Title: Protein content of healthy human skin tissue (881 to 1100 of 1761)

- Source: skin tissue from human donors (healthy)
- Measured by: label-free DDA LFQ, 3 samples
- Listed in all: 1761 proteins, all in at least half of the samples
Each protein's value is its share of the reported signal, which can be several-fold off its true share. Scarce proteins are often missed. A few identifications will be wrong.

DHCR24 [Q15392]: 73 ppm, detected in 2 of 3; SUMO2 [P61956]: 73 ppm, detected in 2 of 3; ARF6 [P62330]: 73 ppm; EML4 [Q9HC35]: 73 ppm, detected in 2 of 3; RARS1 [P54136]: 73 ppm; RRAS/RRAS2 [P10301]: 73 ppm; LRRC47 [Q8N1G4]: 73 ppm; ATP5PF [P18859]: 72 ppm; CES1/CES1P1 [P23141]: 72 ppm, detected in 2 of 3; RRBP1/NIN [Q9P2E9]: 72 ppm; SERPINA6 [P08185]: 72 ppm; ACAD9 [Q9H845]: 72 ppm, detected in 2 of 3; MCAM [P43121]: 72 ppm; PODN [Q7Z5L7]: 71 ppm; AIFM1 [O95831]: 71 ppm; NCKAP1 [Q9Y2A7]: 71 ppm; AEBP1 [Q8IUX7]: 71 ppm; ATP1B3 [P54709]: 71 ppm; SF3B1 [O75533]: 71 ppm, detected in 2 of 3.
SDHB [P21912]: 71 ppm; EIF4A3 [P38919]: 71 ppm, detected in 2 of 3; SEPTIN6 [Q14141]: 71 ppm; EIF3C/EIF3CL [Q99613]: 71 ppm; PSMD5 [Q16401]: 70 ppm; VAPA [Q9P0L0]: 70 ppm; PCMT1 [P22061]: 70 ppm; USP14 [P54578]: 69 ppm; TNS1/TNS2 [Q9HBL0]: 69 ppm; GCN1 [Q92616]: 69 ppm, detected in 2 of 3; SMC1A [Q14683]: 69 ppm; RPL24 [P83731]: 69 ppm, detected in 2 of 3; ATP5ME [P56385]: 68 ppm; MYLK [Q15746]: 68 ppm; ARPC3 [O15145]: 68 ppm; MAT2B [Q9NZL9]: 67 ppm, detected in 2 of 3; SFRP1 [Q8N474]: 67 ppm; TTLL12 [Q14166]: 67 ppm; SNRPA1 [P09661]: 67 ppm.
YBX1 [P67809]: 67 ppm, detected in 2 of 3; NIBAN1 [Q9BZQ8]: 66 ppm; C1QB [P02746]: 66 ppm; PDXK [O00764]: 66 ppm; PPBP [P02775]: 66 ppm; LPP [Q93052]: 66 ppm; MAPRE1 [Q15691]: 66 ppm; RPL36 [Q9Y3U8]: 66 ppm, detected in 2 of 3; CIRBP [Q14011]: 66 ppm; IVL [P07476]: 65 ppm, detected in 2 of 3; DDX5 [P17844]: 65 ppm; XPO1 [O14980]: 65 ppm; RECQL [P46063]: 65 ppm, detected in 2 of 3; PEA15 [Q15121]: 64 ppm, detected in 2 of 3; ATP1B1 [P05026]: 64 ppm; LRRC59 [Q96AG4]: 64 ppm; AK3 [Q9UIJ7]: 64 ppm; SNRPD3 [P62318]: 63 ppm, detected in 2 of 3; PRPF19 [Q9UMS4]: 63 ppm, detected in 2 of 3.
NOP56 [O00567]: 63 ppm; H1-10 [Q92522]: 63 ppm; PSME2 [Q9UL46]: 63 ppm; ILK [Q13418]: 63 ppm; LYZ [P61626]: 63 ppm; TMED10 [P49755]: 63 ppm; DPP3 [Q9NY33]: 63 ppm; MTPN [P58546]: 62 ppm; PPP1CB [P62140]: 62 ppm; PTGR1 [Q14914]: 62 ppm; COL5A2 [P05997]: 62 ppm; ARPC1A [Q92747]: 62 ppm, detected in 2 of 3; GSS [P48637]: 61 ppm; SRSF1 [Q07955]: 61 ppm, detected in 2 of 3; CRYZ [Q08257]: 61 ppm; NDUFA10 [O95299]: 61 ppm; MFAP4 [P55083]: 61 ppm; GM2A [P17900]: 61 ppm; C5 [P01031]: 61 ppm.
COPG1 [Q9Y678]: 60 ppm; EFTUD2 [Q15029]: 60 ppm; LARS1 [Q9P2J5]: 60 ppm, detected in 2 of 3; RCC2 [Q9P258]: 60 ppm, detected in 2 of 3; TPR [P12270]: 59 ppm; SCEL [O95171]: 59 ppm, detected in 2 of 3; PAICS [P22234]: 59 ppm; ATP2A3 [Q93084]: 59 ppm; CBX3/CBX1 [Q13185]: 59 ppm; IMPDH2 [P12268]: 58 ppm, detected in 2 of 3; SCARB2 [Q14108]: 58 ppm; PYGM [P11217]: 58 ppm; ALOX15 [P16050]: 58 ppm, detected in 2 of 3; EIF3F [O00303]: 58 ppm; PUF60 [Q9UHX1]: 58 ppm; HARS1 [P12081]: 58 ppm; ARCN1 [P48444]: 58 ppm; ACSS2 [Q9NR19]: 58 ppm, detected in 2 of 3; CBR3 [O75828]: 57 ppm.
SERPINB12 [Q96P63]: 57 ppm, detected in 2 of 3; SORBS1 [Q9BX66]: 57 ppm, detected in 2 of 3; FARSA [Q9Y285]: 57 ppm, detected in 2 of 3; SLC12A2 [P55011]: 57 ppm; TPD52 [P55327]: 57 ppm; SEC31A [O94979]: 57 ppm; CYRIB [Q9NUQ9]: 57 ppm, detected in 2 of 3; FBL [P22087]: 57 ppm, detected in 2 of 3; LGALS3BP [Q08380]: 56 ppm; SRP9 [P49458]: 56 ppm, detected in 2 of 3; COL4A1/COL4A5 [P02462]: 56 ppm; PSMC4 [P43686]: 56 ppm; PSAPL1 [Q6NUJ1]: 56 ppm, detected in 2 of 3; GSR [P00390]: 56 ppm; LETM1 [O95202]: 56 ppm, detected in 2 of 3; SUN2 [Q9UH99]: 56 ppm; HDLBP [Q00341]: 56 ppm; AIMP1 [Q12904]: 56 ppm; CCAR2 [Q8N163]: 56 ppm.
ATP5MK [Q96IX5]: 56 ppm; GSTM2 [P28161]: 56 ppm; EIF3D [O15371]: 56 ppm; USO1 [O60763]: 56 ppm; GFUS [Q13630]: 56 ppm; DCXR [Q7Z4W1]: 56 ppm; VDAC3 [Q9Y277]: 56 ppm, detected in 2 of 3; RAB18 [Q9NP72]: 55 ppm; SLC25A24 [Q6NUK1]: 55 ppm; RUVBL2 [Q9Y230]: 55 ppm; ACAA1 [P09110]: 55 ppm; DIAPH1 [O60610]: 54 ppm, detected in 2 of 3; GJA1 [P17302]: 54 ppm, detected in 2 of 3; BPGM [P07738]: 54 ppm; CORO1B [Q9BR76]: 54 ppm; HIBCH [Q6NVY1]: 54 ppm; ATP6V1E1/ATP6V1E2 [P36543]: 54 ppm; SNU13 [P55769]: 54 ppm, detected in 2 of 3; ERP29 [P30040]: 54 ppm.
PRKAR2A [P13861]: 54 ppm; CYC1 [P08574]: 54 ppm; RTRAF [Q9Y224]: 54 ppm; SKP1 [P63208]: 54 ppm; RSU1 [Q15404]: 54 ppm; ZNF185 [O15231]: 54 ppm, detected in 2 of 3; VPS26A [O75436]: 53 ppm; SUCLG1 [P53597]: 53 ppm; GLRX [P35754]: 53 ppm, detected in 2 of 3; IDH3A [P50213]: 53 ppm; EMILIN1 [Q9Y6C2]: 53 ppm; AFM [P43652]: 53 ppm; ANXA3 [P12429]: 53 ppm; DYNLRB1/DYNLRB2 [Q9NP97]: 53 ppm; EIF2S1 [P05198]: 53 ppm; PMVK [Q15126]: 52 ppm, detected in 2 of 3; NIPSNAP3A/NIPSNAP3B [Q9UFN0]: 52 ppm; PRKAR1A/PRKAR1B [P10644]: 52 ppm; RPL32 [P62910]: 52 ppm, detected in 2 of 3.
GNPDA1 [P46926]: 52 ppm; PSMD6 [Q15008]: 52 ppm; SCFD1 [Q8WVM8]: 52 ppm; SNX5 [Q9Y5X3]: 52 ppm; BLVRA [P53004]: 52 ppm; RBBP4 [Q09028]: 52 ppm, detected in 2 of 3; RPL18A [Q02543]: 52 ppm, detected in 2 of 3; LSM2 [Q9Y333]: 52 ppm, detected in 2 of 3; SRSF7 [Q16629]: 52 ppm, detected in 2 of 3; PDLIM5 [Q96HC4]: 51 ppm; HNRNPH2 [P55795]: 51 ppm; GSDMA [Q96QA5]: 51 ppm, detected in 2 of 3; RPL27A [P46776]: 51 ppm, detected in 2 of 3; IGHV3-7/IGHV3-48/IGHV3-11/… [P01780]: 51 ppm; SRSF2/SRSF8 [Q01130]: 51 ppm; EIF4H [Q15056]: 51 ppm; ELOVL1 [Q9BW60]: 51 ppm, detected in 2 of 3; MTAP [Q13126]: 51 ppm; CLIC4 [Q9Y696]: 51 ppm.
ERAP1 [Q9NZ08]: 51 ppm; PEPD [P12955]: 50 ppm; DYNC1I2 [Q13409]: 50 ppm; CD163 [Q86VB7]: 50 ppm; ALDH6A1 [Q02252]: 50 ppm; LAD1 [O00515]: 50 ppm, detected in 2 of 3; PARVA [Q9NVD7]: 50 ppm; TINAGL1 [Q9GZM7]: 50 ppm; ARF4 [P18085]: 50 ppm; COX5A [P20674]: 50 ppm; PGRMC2 [O15173]: 49 ppm; EWSR1 [Q01844]: 49 ppm, detected in 2 of 3; COX6C [P09669]: 49 ppm; SNX3 [O60493]: 49 ppm; TMED2 [Q15363]: 49 ppm; NDUFV2 [P19404]: 49 ppm; ATOX1 [O00244]: 49 ppm, detected in 2 of 3; NOP58 [Q9Y2X3]: 49 ppm; BUB3 [O43684]: 49 ppm, detected in 2 of 3.
IARS2 [Q9NSE4]: 49 ppm; DHX15/DHX8 [O43143]: 48 ppm; PSMD4 [P55036]: 48 ppm; SSR4 [P51571]: 48 ppm; IGHV3-72 [A0A0B4J1Y9]: 48 ppm; FARSB [Q9NSD9]: 48 ppm, detected in 2 of 3; HNRNPUL1 [Q9BUJ2]: 48 ppm, detected in 2 of 3; CD74 [P04233]: 48 ppm, detected in 2 of 3; ABCA8 [O94911]: 47 ppm; UGGT1 [Q9NYU2]: 47 ppm; RALY [Q9UKM9]: 47 ppm, detected in 2 of 3; ACP1 [P24666]: 47 ppm; TIMM13 [Q9Y5L4]: 47 ppm, detected in 2 of 3; FKBP5 [Q13451]: 47 ppm; SAA4 [P35542]: 47 ppm, detected in 2 of 3; HNRNPH3 [P31942]: 47 ppm, detected in 2 of 3; DEK [P35659]: 47 ppm, detected in 2 of 3; SUN1 [O94901]: 47 ppm, detected in 2 of 3; MFAP5 [Q13361]: 46 ppm.
DYNLT1 [P63172]: 46 ppm; GNG2 [P59768]: 46 ppm; EIF3E [P60228]: 46 ppm; TWF2 [Q6IBS0]: 46 ppm, detected in 2 of 3; TPP1 [O14773]: 46 ppm; TBCA [O75347]: 46 ppm, detected in 2 of 3; NUCB1 [Q02818]: 46 ppm, detected in 2 of 3; LAMP1 [P11279]: 46 ppm, detected in 2 of 3; BCAM [P50895]: 46 ppm; G6PD [P11413]: 46 ppm, detected in 2 of 3; IARS1 [P41252]: 45 ppm, detected in 2 of 3.